**Trypanosoma cruzi TCDM_03128 (DNA topoisomerase 2)**

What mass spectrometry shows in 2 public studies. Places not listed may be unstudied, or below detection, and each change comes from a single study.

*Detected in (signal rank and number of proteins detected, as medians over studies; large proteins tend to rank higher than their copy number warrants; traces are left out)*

- cultured cells  rank 660 of 3400 (2 studies, 560 to 760)
- cultured cells (Trypanosoma cruzi with Rattus norvegicus)  rank 1500 of 3100 (1 study)

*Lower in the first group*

- Trypanosoma cruzi Sylvio X10 metacyclic trypomastigotes purified from culture vs Trypanosoma cruzi Sylvio X10 epimastigotes from axenic culture; metacyclic trypomastigotes vs epimastigotes: 4.4× (n=4)
- Trypanosoma cruzi Sylvio X10 amastigotes purified from infected H9-C2 cardiomyocyte cultures vs Trypanosoma cruzi Sylvio X10 epimastigotes from axenic culture; amastigotes vs epimastigotes: 2.5× (n=4)
- Trypanosoma cruzi Sylvio X10 cell culture-derived trypomastigotes from infected H9-C2 cardiomyocyte cultures vs Trypanosoma cruzi Sylvio X10 epimastigotes from axenic culture; cell-derived trypomastigotes vs epimastigotes: 2.7× (n=4)